== Homo sapiens RCC1L (RCC1-like G exchanging factor-like protein) [Q96I51] (entries 1 to 205 of 411) ==

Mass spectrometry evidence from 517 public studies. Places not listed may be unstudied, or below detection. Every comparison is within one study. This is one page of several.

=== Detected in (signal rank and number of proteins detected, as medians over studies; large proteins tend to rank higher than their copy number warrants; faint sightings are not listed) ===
• OECM-1 cells	#440 of 6700 (1 study)
• OV231 cells	#1100 of 7200 (1 study)
• induced hepatocytes	#1000 of 5900 (1 study)
• PEO1 cells	#1400 of 6300 (1 study)
• LS174T cells	#1400 of 6000 (1 study)
• OV81.2 cells	#1700 of 7200 (1 study)
• SU.86.86 cells	#2000 of 7900 (1 study)
• intestinal organoid monolayers (Homo sapiens with microbial community)	#1900 of 6300 (1 study)
• QBI-293 cells	#2000 of 7000 (1 study)
• H1299 cells	#2000 of 7300 (3 studies, 1600 to 2800)
• JJN-3 cells	#2200 of 8400 (1 study)
• PSN1 cells	#2300 of 8900 (1 study)
• embryoid bodies	#2400 of 9500 (1 study)
• choroid plexus organoids	#2000 of 6300 (1 study)
• cancer cell lines	#2200 of 7300 (1 study)
• 1321N1 cells	#2700 of 11000 (1 study)
• valve interstitial cells	#2300 of 7600 (1 study)
• KM12SM cells	#2200 of 6700 (1 study)
• adrenal gland	#2300 of 6900 (2 studies, 1200 to 3400)
• NCI-H929 cells	#2500 of 8500 (1 study)
• HepAD38 cells	#1800 of 4400 (1 study)
• lymphoma cell lines	#2600 of 9100 (1 study)
• proximal tubular epithelial cells	#2200 of 6400 (1 study)
• low-grade serous ovarian cancer cells	#1600 of 3400 (1 study)
• prostate cancer organoids	#2400 of 7100 (1 study)
• skeletal muscle	#2000 of 4900 (2 studies, 1000 to 3000)
• RC-K8 cells	#2600 of 7800 (1 study)
• MNT-1 cells	#2200 of 5800 (2 studies, 2000 to 2400)
• iPSC-derived macrophages	#2800 of 9100 (1 study)
• bone marrow plasma cells	#1900 of 3900 (1 study)
• HMC3 cells	#2700 of 8100 (2 studies, 2700 to 2800)
• KM12C cells	#2500 of 6800 (1 study)
• N/TERT-1 keratinocytes	#2500 of 6900 (1 study)
• LS180 cells	#3200 of 11000 (1 study)
• NCI-H23 cells	#2400 of 6100 (2 studies, 1700 to 3100)
• occipital artery	#2000 of 4200 (1 study)
• pancreatic cancer cells	#2500 of 6300 (3 studies, 880 to 2900)
• BE(2)-C cells	#2700 of 7400 (1 study)
• U251 cells	#2400 of 5400 (3 studies, 2000 to 3500)
• bladder cancer cell lines	#2300 of 4900 (1 study)
• kidney	#2400 of 5400 (2 studies, 2100 to 2700)
• prostate tumor orthograft (Homo sapiens with Mus musculus)	#1800 of 3000 (1 study)
• prostate cancer cells	#3000 of 8400 (2 studies, 2600 to 3500)
• PANC-1 cells	#3000 of 7800 (3 studies, 2300 to 3900)
• T47D cells	#2500 of 5700 (4 studies, 1500 to 4300)
• D283 Med cells	#3300 of 9600 (1 study)
• LS1034 cells	#3000 of 7900 (1 study)
• IMR-32 cells	#1900 of 3200 (1 study)
• patient-derived tumoroids	#2700 of 6600 (1 study)
• BT-474 cells	#3000 of 7700 (2 studies, 2600 to 3400)
• HT-1080 cells	#3100 of 8200 (3 studies, 2900 to 4500)
• GSC456 glioblastoma stem cells	#2900 of 7000 (1 study)
• DU145 cells	#2700 of 6000 (1 study)
• SW480 cells	#3000 of 7400 (6 studies, 2300 to 3100)
• SW1463 cells	#3200 of 8600 (1 study)
• 293T cells	#3000 of 7600 (1 study)
• Huh7 cells (Homo sapiens with Severe acute respiratory syndrome coronavirus 2)	#2700 of 5900 (2 studies, 2500 to 2800)
• SW480 and SW620 cells	#2100 of 3700 (1 study)
• breast tumor	#2400 of 4600 (1 study)
• 293T cells (Homo sapiens with Severe acute respiratory syndrome coronavirus 2)	#3000 of 7600 (1 study)
• T-REx-293 cells	#3300 of 8900 (1 study)
• MelJuSo cells	#2900 of 6700 (1 study)
• colon organoids	#3000 of 7500 (1 study)
• RCC4 cells	#2800 of 6300 (1 study)
• A2780 cells	#3000 of 7300 (3 studies, 2500 to 3500)
• HepG2 cells	#2900 of 6700 (17 studies, middle half 2200 to 3100)
• embryonic stem cells	#3000 of 7200 (5 studies, 1900 to 5100)
• SK-N-SH cells (Homo sapiens with Severe acute respiratory syndrome coronavirus 2)	#2400 of 4600 (1 study)
• KG-1 cells	#2800 of 6000 (1 study)
• SK-N-BE(2)-C cells	#2400 of 4700 (1 study)
• HCCLM3 cells	#2700 of 5800 (1 study)
• 22Rv1 cells	#2700 of 5600 (6 studies, 1500 to 4100)
• NCI-H660 cells	#3500 of 9500 (1 study)
• MIA PaCa-2 cells	#2800 of 6100 (8 studies, middle half 2300 to 3000)
• RKO cells	#2900 of 6500 (6 studies, 2300 to 4500)
• HEK293T cells (Homo sapiens with Severe acute respiratory syndrome coronavirus 2)	#2600 of 5200 (1 study)
• Ramos cells	#2900 of 6600 (3 studies, 2800 to 3600)
• KYSE-270 cells	#3300 of 8300 (1 study)
• skin tumor	#2900 of 6500 (1 study)
• MD55A3 cells	#3200 of 7700 (1 study)
• HL-60 cells	#2800 of 5800 (2 studies, 2300 to 3200)
• naive pluripotent stem cells	#2400 of 4300 (1 study)
• KM12L4a cells	#2800 of 5600 (1 study)
• SW620 cells	#3100 of 6800 (3 studies, 2600 to 3100)
• acute myeloid leukemia cells	#2400 of 4300 (1 study)
• 451Lu cells	#2300 of 4000 (1 study)
• kidney tubulointerstitium	#3100 of 6800 (1 study)
• SK-BR-3 cells	#2500 of 4400 (2 studies, 2200 to 2800)
• HEK293 cells	#3200 of 7100 (27 studies, middle half 2500 to 3900)
• NCI-H1975 cells	#3400 of 7900 (1 study)
• A549-ACE2 cells (Homo sapiens with Severe acute respiratory syndrome-related coronavirus)	#2600 of 4800 (1 study)
• TT cells	#3400 of 8100 (1 study)
• Caco-2 cells	#2900 of 5800 (2 studies, 2400 to 3400)
• U-87 MG cells	#3400 of 7900 (2 studies)
• AsPC-1 cells	#2800 of 5300 (2 studies, 2300 to 3200)
• SK-MEL-28 cells	#4000 of 11000 (1 study)
• UM-UC-3 cells	#2700 of 5200 (1 study)
• SK-MEL-239 cells	#2600 of 4700 (1 study)
• LNCaP cells	#3100 of 6400 (4 studies, 1900 to 3700)
• cardiac organoids	#3100 of 6600 (1 study)
• A375R cells	#2900 of 5600 (1 study)
• Huh7 cells (Homo sapiens with SARS coronavirus)	#3100 of 6500 (1 study)
• A549-hACE2 cells	#3200 of 6700 (1 study)
• TEX cells	#3200 of 6800 (1 study)
• Kasumi-1 cells	#2800 of 5200 (2 studies, 2400 to 3200)
• foreskin fibroblasts	#3700 of 9000 (1 study)
• A431 cells	#3500 of 8000 (2 studies, 2300 to 4700)
• A549-hACE2 cells (Homo sapiens with Severe acute respiratory syndrome coronavirus 2)	#3200 of 6700 (1 study)
• A-498 cells	#3400 of 7400 (1 study)
• iPSC-derived microglia	#3200 of 6700 (2 studies, 3100 to 3400)
• K029A cells	#3200 of 6600 (1 study)
• MCF-7 cells	#3200 of 6600 (15 studies, middle half 2700 to 4300)
• liver spheroids	#3100 of 5900 (1 study)
• JHOC-5 cells	#3300 of 6900 (2 studies, 3100 to 3400)
• KM12 cells	#3300 of 6700 (1 study)
• thoracic aorta	#3300 of 6800 (1 study)
• K562 cells	#3200 of 6500 (18 studies, middle half 2400 to 3600)
• H460 cells	#3200 of 6500 (1 study)
• KMS-34 cells	#2700 of 4700 (1 study)
• Caco-2 cells (Homo sapiens with Severe acute respiratory syndrome coronavirus 2)	#3100 of 6100 (2 studies, 2800 to 3400)
• SK-N-SH cells	#2300 of 3300 (1 study)
• NB4 cells	#3100 of 6000 (1 study)
• induced pluripotent stem cells	#3600 of 7800 (12 studies, middle half 3100 to 4200)
• KURAMOCHI cells	#2900 of 5100 (1 study)
• RD cells	#3600 of 7700 (2 studies, 3100 to 4000)
• T cells	#2700 of 4400 (1 study)
• umbilical vein endothelial cells	#3200 of 6200 (2 studies, 2800 to 3500)
• THP-1 cells	#3200 of 6100 (9 studies, middle half 2700 to 3500)
• AML cells	#3100 of 5800 (4 studies, 1600 to 3800)
• NCI-H2030 cells	#3100 of 5600 (2 studies, 1900 to 4200)
• cultured cancer cells	#3700 of 8300 (1 study)
• CD4+ T cells	#3600 of 7700 (2 studies, 2400 to 4800)
• MM6 cells	#3200 of 5900 (1 study)
• KG-1a cells	#3200 of 6000 (1 study)
• temporal artery	#2700 of 4200 (1 study)
• astrocytes (Homo sapiens with Human immunodeficiency virus 1 with Severe acute respiratory syndrome coronavirus 2)	#3100 of 5600 (1 study)
• A375 cells	#3200 of 6100 (9 studies, middle half 2900 to 3600)
• MM.1S cells	#3300 of 6400 (6 studies, 2600 to 3700)
• T24 cells	#3600 of 7700 (2 studies, 2200 to 5000)
• skin	#2800 of 4700 (1 study)
• colon goblet cells	#3400 of 6800 (1 study)
• Merkel cell carcinoma xenograft tumor (Homo sapiens with Mus musculus)	#4300 of 11000 (1 study)
• OVSAHO cells	#2900 of 5000 (1 study)
• A549 cells	#3600 of 7300 (16 studies, middle half 3100 to 4200)
• HCT116 cells	#3500 of 7000 (14 studies, middle half 3300 to 3800)
• SD-1 cells	#3200 of 5700 (1 study)
• GAMG cells	#3500 of 7000 (2 studies, 3300 to 3700)
• MOLM-13 cells	#3700 of 7600 (2 studies, 3400 to 3900)
• iPSC-derived astrocytes	#3500 of 6800 (3 studies, 3000 to 3600)
• SK-MEL-2 cells	#3400 of 6600 (1 study)
• OCI-AML3 cells	#3000 of 5100 (2 studies, 2800 to 3200)
• fibroblasts (Homo sapiens with Human betaherpesvirus 5)	#3500 of 6900 (1 study)
• astrocytes (Homo sapiens with Severe acute respiratory syndrome coronavirus 2)	#3200 of 5600 (1 study)
• HT-29 cells	#3700 of 7500 (5 studies, 1900 to 4600)
• EA.hy926 cells	#3800 of 7900 (2 studies, 3600 to 3900)
• astrocytes	#3200 of 5600 (1 study)
• U2OS cells	#3500 of 6700 (11 studies, middle half 3200 to 4500)
• SIG-M5 cells	#3200 of 5800 (1 study)
• gastric cancer cell lines	#3700 of 7500 (1 study)
• Huh7 cells	#3600 of 7400 (9 studies, middle half 3300 to 4000)
• SH-SY5Y cells	#3700 of 7500 (11 studies, middle half 3600 to 4200)
• hepatocytes	#3100 of 5100 (3 studies, 2900 to 3100)
• WM239A cells	#3600 of 7200 (1 study)
• lung	#4200 of 9800 (2 studies, 3500 to 5000)
• A549-ACE2 cells (Homo sapiens with Severe acute respiratory syndrome coronavirus 2)	#3000 of 5000 (2 studies, 2500 to 3500)
• ME-1 cells	#3200 of 5800 (1 study)
• MEL202 R625G-DEG cells	#3800 of 7900 (1 study)
• NB1 cells	#3900 of 8300 (2 studies, 3600 to 4200)
• GP2d cells	#3500 of 6700 (1 study)
• retinal pigment epithelium	#3600 of 7100 (1 study)
• HaCaT cells	#4100 of 9000 (2 studies, 3700 to 4500)
• Mono-Mac-6 cells	#3300 of 6000 (1 study)
• right atrium	#3100 of 5200 (2 studies, 3000 to 3300)
• OCI-AML5 cells	#3300 of 5900 (1 study)
• iPSC-derived neurons	#3800 of 7500 (4 studies, 3000 to 4300)
• cerebral organoids	#3800 of 7500 (3 studies, 2300 to 5200)
• pluripotent stem cells	#3300 of 5600 (1 study)
• OVCAR-3 cells	#4000 of 8700 (2 studies, 2400 to 5600)
• renal proximal tubular epithelial cells	#3800 of 7500 (1 study)
• head and neck squamous cell carcinoma tumor	#4200 of 9200 (1 study)
• renal proximal tubular epithelial cells (Homo sapiens with BK polyomavirus)	#3800 of 7500 (1 study)
• SKM-1 cells	#3400 of 6000 (1 study)
• left atrium	#3200 of 5300 (1 study)
• ML-2 cells	#3300 of 5800 (1 study)
• HEK293T cells	#3700 of 7000 (21 studies, middle half 2700 to 4100)
• BLM cells	#3900 of 7700 (1 study)
• liver	#3200 of 5400 (6 studies, 3100 to 4900)
• liver metastasis	#3700 of 7000 (1 study)
• PLB-985 cells	#3400 of 5900 (1 study)
• Calu-3 cells	#3800 of 7400 (2 studies, 3500 to 4200)
• trophectoderm-like cells	#4100 of 8600 (1 study)
• peripheral blood AML blasts	#3300 of 5500 (1 study)
• iPSC-derived myoblasts	#3400 of 5700 (1 study)
• SNU-C5 cells (Homo sapiens with Escherichia coli)	#4300 of 9100 (1 study)
• AC16 cells	#3600 of 6500 (2 studies, 3500 to 3700)
• hESC-derived organoids	#3800 of 7200 (1 study)
• peripheral blood leukemia cells	#3400 of 5600 (3 studies, 2800 to 3600)
• iPSC-derived endothelial cells	#3700 of 6700 (1 study)
• kidney tubules	#3200 of 5000 (1 study)
• MCF10A cells	#3800 of 7200 (5 studies, 3000 to 4900)
• NT2-D1 cells	#3100 of 4800 (1 study)
• HPAF-II cells	#3200 of 4900 (1 study)
• brain	#3600 of 6300 (1 study)
• ovarian tumor	#4100 of 8100 (2 studies, 3700 to 4400)
• kidney cortex	#3600 of 6200 (1 study)